Peripheral serum lipids of cynomolgus macaques on a high-fat high-sugar diet versus chow

Aged male cynomolgus macaques were switched from chow to a high-fat, high-sugar diet with added cholesterol and became prediabetic over roughly 15 months. Their fasting peripheral blood serum, taken at necropsy, was compared with that of chow-fed healthy controls. Lipids were measured by targeted LC-MS/MS in negative ion mode.

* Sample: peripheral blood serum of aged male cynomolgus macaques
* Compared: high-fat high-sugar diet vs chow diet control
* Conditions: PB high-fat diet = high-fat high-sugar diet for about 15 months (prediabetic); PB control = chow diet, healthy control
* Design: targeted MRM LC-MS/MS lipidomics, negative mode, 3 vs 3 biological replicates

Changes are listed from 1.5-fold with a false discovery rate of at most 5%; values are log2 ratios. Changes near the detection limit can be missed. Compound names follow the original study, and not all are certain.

Of 125 compounds compared, 11 were higher and 9 lower in “PB high-fat diet” than in “PB control”.

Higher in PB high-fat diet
molecule	log2_ratio	consistent_replicates
FA 20:1	+3.4	3/3
FA 17:1	+2.4	3/3
FA 20:2	+2.4	3/3
FA 16:1	+2.4	3/3
FA 18:1	+2.0	3/3
PS 18:0_18:1	+1.5	3/3
FA 14:0	+1.4	3/3
FA 16:0	+1.3	3/3
FA 17:0	+1.3	3/3
PI 18:0_20:4	+1.2	3/3
FA 18:0	+1.0	3/3

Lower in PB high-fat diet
name	log2_ratio	consistent_replicates
PE 16:0/22:4	-3.5	3/3
PE 16:0/20:3	-3.2	3/3
PE 18:0/18:3	-2.3	3/3
PE 16:1_18:2	-2.3	3/3
PE 20:2_16:0	-2.2	3/3
PE 16:0/20:5	-2.1	3/3
PS 20:4_18:2	-1.8	3/3
PE 22:6/18:0	-1.4	3/3
PE 20:4_18:0	-1.3	3/3

Free fatty acids rise broadly, including saturated 14:0–18:0 and monounsaturated 16:1, 18:1 and 20:1. At the same time, many phosphatidylethanolamines carrying polyunsaturated chains fall, PE 16:0/22:4 and PE 16:0/20:3 most strongly. Portal vein serum from the same animals shows a similar shift.